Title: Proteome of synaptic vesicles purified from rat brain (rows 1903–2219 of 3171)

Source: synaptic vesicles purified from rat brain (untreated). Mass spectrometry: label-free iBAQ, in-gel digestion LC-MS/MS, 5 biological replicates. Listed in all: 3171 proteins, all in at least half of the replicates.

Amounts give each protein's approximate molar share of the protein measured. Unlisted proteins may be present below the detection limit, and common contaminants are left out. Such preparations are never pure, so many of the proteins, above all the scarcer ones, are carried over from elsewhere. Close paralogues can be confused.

FRY like transcription coactivator (Fryl): 3.8 ppm; UBX domain protein 6 (Ubxn6): 3.8 ppm; Growth differentiation factor 1 (Cers1): 3.8 ppm; COP9 signalosome complex subunit 3 (Cops3): 3.8 ppm; Metabotropic glutamate receptor 7 (Grm7): 3.8 ppm; Membrane-associated phosphatidylinositol transfer protein 1 (Pitpnm1): 3.8 ppm; Abraxas 2, BRISC complex subunit (Abraxas2): 3.8 ppm; Calpain small subunit 1 (Capns1): 3.8 ppm; Arf-GAP domain and FG repeat-containing protein 1 (Agfg1): 3.8 ppm; ADAM metallopeptidase domain 9 (Adam9): 3.8 ppm; KH domain-containing, RNA-binding, signal transduction-associated protein 3 (Khdrbs3): 3.8 ppm; Tex264: 3.8 ppm; Dopamine beta-hydroxylase (Dbh): 3.7 ppm; NADP-dependent malic enzyme (Me1): 3.7 ppm; Choline-phosphate cytidylyltransferase A (Pcyt1a): 3.7 ppm; Kelch-like protein 22 (Klhl22): 3.7 ppm; Teneurin-3 (Tenm3): 3.7 ppm; CTD nuclear envelope phosphatase 1 (Ctdnep1): 3.7 ppm; Tetratricopeptide repeat domain 7B (Ttc7b): 3.7 ppm; Dual specificity mitogen-activated protein kinase kinase 1 (Map2k1): 3.7 ppm; Mannosyl-oligosaccharide glucosidase (Mogs): 3.7 ppm; Elongator complex protein 6 (Elp6): 3.7 ppm.
Adhesion G protein-coupled receptor L1 (Adgrl1): 3.7 ppm; Baculoviral IAP repeat-containing 6 (Birc6): 3.7 ppm; Quinone oxidoreductase (Cryz): 3.7 ppm; Guanine deaminase (Gda): 3.7 ppm; Enhancer of mRNA-decapping protein 4 (Edc4): 3.7 ppm; Sortilin (Sort1): 3.6 ppm; WD40 repeat-containing protein SMU1 (Smu1): 3.6 ppm; GMP reductase (Gmpr2): 3.6 ppm; Pigk: 3.6 ppm; Protein-serine O-palmitoleoyltransferase porcupine (Porcn): 3.6 ppm; Neuron navigator 1 (Nav1): 3.6 ppm; Survival motor neuron protein (Smn1): 3.6 ppm; Fam91a1 protein (Fam91a1): 3.6 ppm; Threonine--tRNA ligase 1, cytoplasmic (Tars1): 3.6 ppm; Cytoplasmic dynein 2 heavy chain 1 (Dync2h1): 3.6 ppm; U5 small nuclear ribonucleoprotein 200 kDa helicase (Snrnp200): 3.6 ppm; Gamma-tubulin complex component (Tubgcp5): 3.6 ppm; Alpha-crystallin B chain (Cryab): 3.6 ppm; Guanine nucleotide-binding protein subunit gamma (Gng4): 3.5 ppm; Anoctamin (Ano8): 3.5 ppm; ubiquitinyl hydrolase 1 (Usp31): 3.5 ppm; Oxysterol-binding protein (Osbp): 3.5 ppm.
SEC24 homolog B, COPII coat complex component (Sec24b): 3.5 ppm; Eukaryotic translation initiation factor 1A (Eif1a): 3.5 ppm; Rho GTPase activating protein 10 (Arhgap10): 3.5 ppm; Eukaryotic translation initiation factor 3 subunit F (Eif3f): 3.5 ppm; FRY microtubule binding protein (Fry): 3.5 ppm; 5'-AMP-activated protein kinase subunit gamma-1 (Prkag1): 3.4 ppm; Meiosis regulator for oocyte development (Mios): 3.4 ppm; Farnesyl pyrophosphate synthase (Fdps): 3.4 ppm; Isocitrate dehydrogenase [NAD] subunit alpha, mitochondrial (Idh3a): 3.4 ppm; Protein kinase C and casein kinase substrate in neurons 2 protein (Pacsin2): 3.4 ppm; Small ArfGAP 1 (Smap1): 3.4 ppm; Ethylmalonyl-CoA decarboxylase (Echdc1): 3.4 ppm; Disks large-associated protein 3 (Dlgap3): 3.4 ppm; Complement C1q subcomponent subunit B (C1qb): 3.4 ppm; WD repeat-containing protein 20 (Wdr20): 3.4 ppm; Carbonyl reductase [NADPH] 1 (Cbr1): 3.4 ppm; Glucose-6-phosphatase 3 (G6pc3): 3.4 ppm; Alpha-mannosidase (Man2b1): 3.4 ppm; Guanine nucleotide-binding protein subunit alpha-11 (Gna11): 3.4 ppm; Pleckstrin homology domain containing A1 (Plekha1): 3.4 ppm; Dedicator of cytokinesis 11 (Dock11): 3.4 ppm; Cytoplasmic linker associated protein 1 (Clasp1): 3.4 ppm.
Serine/threonine-protein kinase SIK3 (Sik3): 3.3 ppm; Coiled-coil domain-containing protein 167 (Ccdc167): 3.3 ppm; Huntingtin interacting protein 1 related (Hip1r): 3.3 ppm; GRAM domain containing 1B (Gramd1b): 3.3 ppm; Repulsive guidance molecule BMP co-receptor a (Rgma): 3.3 ppm; Mrpl44: 3.3 ppm; Succinyl-CoA ligase subunit beta (Sucla2): 3.3 ppm; Tropomodulin-2 (Tmod2): 3.3 ppm; 4'-phosphopantetheine phosphatase (Pank4): 3.3 ppm; Polyprenol dehydrogenase (Dhrsx): 3.3 ppm; ELKS/Rab6-interacting/CAST family member 1 (Erc1): 3.2 ppm; Acetyl-coenzyme A transporter 1 (Slc33a1): 3.2 ppm; Reticulon-2 (Rtn2): 3.2 ppm; Proline-rich transmembrane protein 3 (Prrt3): 3.2 ppm; Fxr2 protein (Fxr2): 3.2 ppm; Transmembrane protein 132A (Tmem132a): 3.2 ppm; Argininosuccinate lyase (Asl): 3.2 ppm; Transmembrane protein 245 (Tmem245): 3.2 ppm; Sphingomyelin phosphodiesterase 2 (Smpd2): 3.1 ppm; Nuclear distribution protein nudE-like 1 (Ndel1): 3.1 ppm; Alpha-N-acetylgalactosaminidase (Naga): 3.1 ppm; Serine/threonine-protein kinase STK11 (Stk11): 3.1 ppm.
3',5'-cyclic-AMP phosphodiesterase 4A (Pde4a): 3.1 ppm; Septin-9 (Septin9): 3.1 ppm; Lectin, mannose-binding 2-like (Lman2l): 3.1 ppm; Long-chain fatty acid transport protein 1 (Slc27a1): 3.1 ppm; Homer protein homolog 1 (Homer1): 3.1 ppm; Trimeric intracellular cation channel type A (Tmem38a): 3.1 ppm; Guanine nucleotide exchange factor MSS4 (Rabif): 3.1 ppm; Mesoderm-specific transcript homolog protein (Mest): 3.1 ppm; Cullin-3 (Cul3): 3.1 ppm; Astrocytic phosphoprotein PEA-15 (Pea15): 3.1 ppm; Metabotropic glycine receptor (Gpr158): 3.1 ppm; Protein kinase C epsilon type (Prkce): 3.1 ppm; RAS protein activator like 2 (Rasal2): 3 ppm; CD99 antigen-like protein 2 (Cd99l2): 3 ppm; LOC691036 protein (Sbf2): 3 ppm; O-phosphoseryl-tRNA(Sec) selenium transferase (Sepsecs): 3 ppm; E3 ubiquitin-protein ligase CHIP (Stub1): 3 ppm; Large proline-rich protein BAG6 (Bag6): 3 ppm; Neuroligin-2 (Nlgn2): 3 ppm; SERPINE1 mRNA-binding protein 1 (Serbp1): 3 ppm; NCK associated protein 1 like (Nckap1l): 3 ppm; Serine--tRNA ligase, cytoplasmic (Sars1): 3 ppm.
Microtubule-associated protein RP/EB family member 2 (Mapre2): 3 ppm; Nuclear receptor coactivator 5 (Ncoa5): 3 ppm; Cullin-1 (Cul1): 3 ppm; Phosphatidylserine synthase 2 (Ptdss2): 3 ppm; Neudesin (Nenf): 3 ppm; NIF3-like protein 1 (Nif3l1): 3 ppm; Adenylate cyclase type 9 (Adcy9): 3 ppm; Inter-alpha-trypsin inhibitor heavy chain H3 (Itih3): 3 ppm; Fat storage-inducing transmembrane protein 2 (Fitm2): 3 ppm; Ppm1l: 3 ppm; LRP chaperone MESD (Mesd): 3 ppm; Pre-mRNA-processing-splicing factor 8 (Prpf8): 2.9 ppm; Platelet-activating factor acetylhydrolase IB subunit alpha (Pafah1b1): 2.9 ppm; Serine/threonine-protein kinase 25 (Stk25): 2.9 ppm; Leucine rich repeat containing 40 (Lrrc40): 2.9 ppm; Lanosterol 14-alpha demethylase (Cyp51a1): 2.9 ppm; Interleukin enhancer-binding factor 3 (Ilf3): 2.9 ppm; Contactin-4 (Cntn4): 2.9 ppm; Receptor protein serine/threonine kinase (Bmpr2): 2.9 ppm; Neurabin-1 (Ppp1r9a): 2.9 ppm; Alpha-2-macroglobulin receptor-associated protein (Lrpap1): 2.9 ppm; Dynein light chain Tctex-type 1 (Dynlt1): 2.9 ppm.
Signal recognition particle subunit SRP72 (Srp72): 2.9 ppm; Peroxisomal trans-2-enoyl-CoA reductase (Pecr): 2.9 ppm; Ephrin type-A receptor 7 (Epha7): 2.9 ppm; Neurexin-2 (Nrxn2): 2.9 ppm; Multiple epidermal growth factor-like domains protein 9 (Megf9): 2.9 ppm; Adenylosuccinate synthetase isozyme 1 (Adssl1): 2.9 ppm; Activating signal cointegrator 1 complex subunit 3 (Ascc3): 2.9 ppm; Mitogen-activated protein kinase kinase kinase 12 (Map3k12): 2.8 ppm; Ras-related protein Rap-1b (Rap1b): 2.8 ppm; Ubiquitin-like protein 4A (Ubl4a): 2.8 ppm; Adenosylhomocysteinase (Ahcy): 2.8 ppm; Coatomer subunit gamma-2 (Copg2): 2.8 ppm; KH domain-containing RNA-binding protein QKI (Qki): 2.8 ppm; Guanine nucleotide-binding protein subunit alpha-13 (Gna13): 2.8 ppm; Protein yippee-like (Ypel5): 2.8 ppm; Mitochondrial fission factor (Mff): 2.8 ppm; Tubulin polyglutamylase complex subunit 1 (Tpgs1): 2.8 ppm; Tetratricopeptide repeat protein 9C (Ttc9c): 2.8 ppm; ATP-dependent (S)-NAD(P)H-hydrate dehydratase (Naxd): 2.8 ppm; Golgi transport 1B (Golt1b): 2.8 ppm; cAMP and cAMP-inhibited cGMP 3',5'-cyclic phosphodiesterase 10A (Pde10a): 2.8 ppm; Tmem151b: 2.8 ppm.
Heat shock protein HSP 90-alpha (Hsp90aa1): 2.8 ppm; Actin-related protein 2/3 complex subunit 1B (Arpc1b): 2.8 ppm; Adenylate kinase isoenzyme 1 (Ak1): 2.8 ppm; Glutamine amidotransferase-like class 1 domain-containing protein 1 (Gatd1): 2.8 ppm; Serine/threonine-protein kinase TBK1 (Tbk1): 2.8 ppm; Developmentally-regulated GTP-binding protein 1 (Drg1): 2.8 ppm; PC4 and SFRS1-interacting protein (Psip1): 2.8 ppm; Low molecular weight phosphotyrosine protein phosphatase (Acp1): 2.8 ppm; BBSome complex member BBS2 (Bbs2): 2.8 ppm; Fibp protein (Fibp): 2.8 ppm; Synaptotagmin-3 (Syt3): 2.8 ppm; Microtubule-associated protein RP/EB family member 3 (Mapre3): 2.8 ppm; Platelet factor 4 (Pf4): 2.8 ppm; Tripartite motif-containing protein 46 (Trim46): 2.8 ppm; Calumenin (Calu): 2.7 ppm; Cold-inducible RNA-binding protein (Cirbp): 2.7 ppm; APC membrane recruitment protein 2 (Amer2): 2.7 ppm; Kelch-like family member 26 (Klhl26): 2.7 ppm; Ragulator complex protein LAMTOR3 (Lamtor3): 2.7 ppm; Profilin-1 (Pfn1): 2.7 ppm; Leucine-rich repeat-containing protein 4B (Lrrc4b): 2.7 ppm; D-tyrosyl-tRNA(Tyr) deacylase (Dtd1): 2.7 ppm.
Protein tweety homolog (Ttyh2): 2.7 ppm; CUGBP Elav-like family member 1 (Celf1): 2.7 ppm; Alpha/beta hydrolase domain-containing protein 17C (Abhd17c): 2.7 ppm; Host cell factor 1 (Hcfc1): 2.7 ppm; Translation initiation factor eIF2B subunit beta (Eif2b2): 2.7 ppm; Parkinson disease protein 7 homolog (Park7): 2.7 ppm; Myotubularin (Mtm1): 2.7 ppm; Alpha-1-macroglobulin (A1m): 2.7 ppm; Protein ABHD1 (Abhd1): 2.7 ppm; Polypyrimidine tract-binding protein 1 (Ptbp1): 2.6 ppm; Muskelin (Mkln1): 2.6 ppm; rRNA 2'-O-methyltransferase fibrillarin (Fbl): 2.6 ppm; Huntingtin-associated protein 1 (Hap1): 2.6 ppm; Transmembrane p24 trafficking protein 4 (Tmed4): 2.6 ppm; Septin-4 (Septin4): 2.6 ppm; Eukaryotic translation initiation factor 3 subunit C (Eif3c): 2.6 ppm; AP-1 complex subunit mu-1 (Ap1m1): 2.6 ppm; RNA helicase (Eif4a1): 2.6 ppm; Seipin (Bscl2): 2.6 ppm; RNA-binding protein 8A (Rbm8a): 2.6 ppm; Ubiquitin carboxyl-terminal hydrolase (Usp33): 2.6 ppm; Heterogeneous nuclear ribonucleoprotein H3 (Hnrnph3): 2.6 ppm.
Fibrinogen alpha chain (Fga): 2.6 ppm; Serine/arginine-rich splicing factor 7 (Srsf7): 2.6 ppm; NADPH-dependent 3-demethoxyubiquinone 3-hydroxylase, mitochondrial (Coq7): 2.6 ppm; Importin 7 (Ipo7): 2.6 ppm; CCR4-NOT transcription complex, subunit 1 (Cnot1): 2.6 ppm; Interleukin-6 receptor subunit beta (Il6st): 2.6 ppm; Mitochondrial ribosomal protein L13 (Mrpl13): 2.6 ppm; Pre-mRNA-processing factor 19 (Prpf19): 2.6 ppm; Lupus La protein homolog (Ssb): 2.6 ppm; Unconventional myosin-Id (Myo1d): 2.6 ppm; Nucleoside-triphosphatase, cancer-related (Ntpcr): 2.5 ppm; Antigen-presenting glycoprotein CD1d (Cd1d): 2.5 ppm; Testis expressed 2 (Tex2): 2.5 ppm; Guanylate cyclase soluble subunit beta-1 (Gucy1b1): 2.5 ppm; NFKB inhibitor interacting Ras-like 1 (Nkiras1): 2.5 ppm; Arf-GAP with coiled-coil, ANK repeat and PH domain-containing protein 2 (Acap2): 2.5 ppm; 3-beta-hydroxysteroid-Delta(8),Delta(7)-isomerase (Ebp): 2.5 ppm; DnaJ heat shock protein family (Hsp40) member A3 (Dnaja3): 2.5 ppm; OCIA domain-containing protein 1 (Ociad1): 2.5 ppm; Four and a half LIM domains protein 1 (Fhl1): 2.5 ppm; Semaphorin-4A (Sema4a): 2.5 ppm; Methylcrotonoyl-CoA carboxylase beta chain, mitochondrial (Mccc2): 2.5 ppm.
Receptor-type tyrosine-protein phosphatase-like N (Ptprn): 2.5 ppm; YTH domain-containing family protein (Ythdf3): 2.5 ppm; Muscleblind-like protein 2 (Mbnl2): 2.5 ppm; Peptidylglycine alpha-amidating monooxygenase (Pam): 2.5 ppm; mitogen-activated protein kinase kinase (Map2k6): 2.5 ppm; Nucleolysin TIAR (Tial1): 2.4 ppm; Kalirin (Kalrn): 2.4 ppm; Acetyl-CoA acetyltransferase, mitochondrial (Acat1): 2.4 ppm; Cholesterol transporter ABCA5 (Abca5): 2.4 ppm; Neuronal migration protein doublecortin (Dcx): 2.4 ppm; Phosphatidylinositol 3-kinase regulatory subunit alpha (Pik3r1): 2.4 ppm; threonine--tRNA ligase (Tars3): 2.4 ppm; Small glutamine-rich tetratricopeptide repeat-containing protein beta (Sgtb): 2.4 ppm; Aspartate-beta-hydroxylase (Asph): 2.4 ppm; Cyclin-dependent kinase 14 (Cdk14): 2.4 ppm; Large ribosomal subunit protein mL41 (Mrpl41): 2.4 ppm; Versican core protein (Vcan): 2.4 ppm; Polyadenylate-binding protein (Pabpc4): 2.4 ppm; BTB (POZ) domain containing 10 (Btbd10): 2.4 ppm; Acetyl-CoA acetyltransferase, cytosolic (Acat2): 2.4 ppm; Chloride channel CLIC-like protein 1 (Clcc1): 2.4 ppm; Tyrosine-protein kinase Fer (Fer): 2.4 ppm.
DEP domain containing MTOR-interacting protein (Deptor): 2.4 ppm; CD44 antigen (Cd44): 2.3 ppm; Translocation protein SEC63 homolog (Sec63): 2.3 ppm; Nucleolar protein 56 (Nop56): 2.3 ppm; Hippocalcin-like protein 4 (Hpcal4): 2.3 ppm; Vacuolar-sorting protein SNF8 (Snf8): 2.3 ppm; Ephexin-1 (Ngef): 2.3 ppm; E3 ubiquitin-protein ligase MARCHF5 (Marchf5): 2.3 ppm; Succinyl-CoA ligase subunit beta (Suclg2): 2.3 ppm; RB1-inducible coiled-coil protein 1 (Rb1cc1): 2.3 ppm; KICSTOR subunit 2 (Kics2): 2.3 ppm; Large ribosomal subunit protein bL28m (Mrpl28): 2.3 ppm; Prolow-density lipoprotein receptor-related protein 1 (Lrp1): 2.3 ppm; GDNF family receptor alpha-2 (Gfra2): 2.3 ppm; Ectonucleoside triphosphate diphosphohydrolase 3 (Entpd3): 2.3 ppm; A0A0G2JW13: 2.3 ppm; Small COPII coat GTPase SAR1B (Sar1b): 2.3 ppm; TBC1 domain family member 24 (Tbc1d24): 2.3 ppm; Epoxide hydrolase 4 (Ephx4): 2.3 ppm; Tripartite motif-containing 41 (Trim41): 2.3 ppm; Scaffold attachment factor B1 (Safb): 2.3 ppm; Rapgef4: 2.3 ppm.
Tapt1: 2.2 ppm; Eukaryotic translation initiation factor 5A-1 (Eif5a): 2.2 ppm; Beta-mannosidase (Manba): 2.2 ppm; Mrpl50: 2.2 ppm; CRACD like (Cracdl): 2.2 ppm; Lysophosphatidylcholine acyltransferase 1 (Lpcat1): 2.2 ppm; Transmembrane protein 47 (Tmem47): 2.2 ppm; Non-specific protein-tyrosine kinase (Abl2): 2.2 ppm; Enthoprotin (Clint1): 2.2 ppm; Protein jagunal homolog 1 (Jagn1): 2.2 ppm; Dual specificity protein phosphatase 15 (Dusp15): 2.2 ppm; Ubiquitin-conjugating enzyme E2, J1 (Ube2j1): 2.2 ppm; Oxysterol-binding protein (Osbpl10): 2.2 ppm; Gamma-tubulin complex component 6 (Tubgcp6): 2.2 ppm; RNA binding protein fox-1 homolog (Rbfox3): 2.2 ppm; Bridge-like lipid transfer protein family member 1 (Bltp1): 2.2 ppm; Torsin-1A-interacting protein 1 (Tor1aip1): 2.2 ppm; Cardiomyopathy-associated protein 5 (Cmya5): 2.2 ppm; WD repeat domain 13 (Wdr13): 2.2 ppm; BET1 homolog (Bet1): 2.2 ppm; ADP-ribosylation factor GTPase-activating protein 3 (Arfgap3): 2.2 ppm; Chitobiosyldiphosphodolichol beta-mannosyltransferase (Alg1): 2.1 ppm.
Peripherin (Prph): 2.1 ppm; Hydroxyacyl-coenzyme A dehydrogenase, mitochondrial (Hadh): 2.1 ppm; Sorbin and SH3 domain containing 1 (Sorbs1): 2.1 ppm; Cysteine-rich protein 2 (Crip2): 2.1 ppm; Far upstream element-binding protein 2 (Khsrp): 2.1 ppm; Diacylglycerol kinase (Dgke): 2.1 ppm; Protein arginine methyltransferase 8 (Prmt8): 2.1 ppm; WD repeat-containing protein 5 (Wdr5): 2.1 ppm; Large ribosomal subunit protein mL43 (Mrpl43): 2.1 ppm; Hyaluronan and proteoglycan link protein 2 (Hapln2): 2.1 ppm; Cnot7: 2.1 ppm; Snf2-related CREBBP activator protein (Srcap): 2.1 ppm; FERM, ARHGEF and pleckstrin domain-containing protein 1 (Farp1): 2.1 ppm; Tumor necrosis factor receptor superfamily member 21 (Tnfrsf21): 2.1 ppm; Eukaryotic translation initiation factor 3 subunit H (Eif3h): 2.1 ppm; Sodium channel protein type 2 subunit alpha (Scn2a): 2.1 ppm; Serine palmitoyltransferase 1 (Sptlc1): 2.1 ppm; ATP-dependent DNA/RNA helicase DHX36 (Dhx36): 2.1 ppm; All-trans-retinol 13,14-reductase (Retsat): 2.1 ppm; Cytochrome P450 (Cyp2s1): 2.1 ppm; Armadillo repeat containing 6 (Armc6): 2.1 ppm; Serine/threonine-protein phosphatase 6 catalytic subunit (Ppp6c): 2.1 ppm.
eIF5-mimic protein 1 (Bzw2): 2 ppm; Mitogen-activated protein kinase kinase kinase 13 (Map3k13): 2 ppm; Ribose-phosphate pyrophosphokinase 2 (Prps2): 2 ppm; MAP7 domain-containing protein 2 (Map7d2): 2 ppm; Interleukin-1 receptor accessory protein (Il1rap): 2 ppm; Ephrin-B3 (Efnb3): 2 ppm; GRAM domain containing 4 (Gramd4): 2 ppm; ATP-dependent RNA helicase DHX30 (Dhx30): 2 ppm; Glutaryl-CoA dehydrogenase, mitochondrial (Gcdh): 2 ppm.